# Uncharacterized protein (TSN), Cavia porcellus [A0A286XHG3]

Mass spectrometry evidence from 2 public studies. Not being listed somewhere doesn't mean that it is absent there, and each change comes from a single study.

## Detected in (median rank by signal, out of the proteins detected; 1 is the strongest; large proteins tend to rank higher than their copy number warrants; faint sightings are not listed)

  cochlea: rank 750 of 1300 (1 study)
  retina: rank 2600 of 6600 (1 study)
  sclera: rank 2600 of 6100 (1 study)
  choroid: rank 3400 of 6700 (1 study)